## Hordeum vulgare A0A287X7T1 – Uncharacterized protein

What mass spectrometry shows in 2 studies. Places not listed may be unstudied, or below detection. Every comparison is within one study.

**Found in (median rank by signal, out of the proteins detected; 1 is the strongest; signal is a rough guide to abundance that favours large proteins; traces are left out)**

- root tip — #240 of 3900 (1 study)
- root — #430 of 1900 (1 study)
- shoot — #470 of 1800 (1 study)

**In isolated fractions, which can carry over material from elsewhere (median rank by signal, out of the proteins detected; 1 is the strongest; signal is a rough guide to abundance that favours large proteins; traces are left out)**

- root tip, chromosome-depleted fraction — #490 of 4200 (1 study)
- root tip, chromosomes — #800 of 3400 (1 study)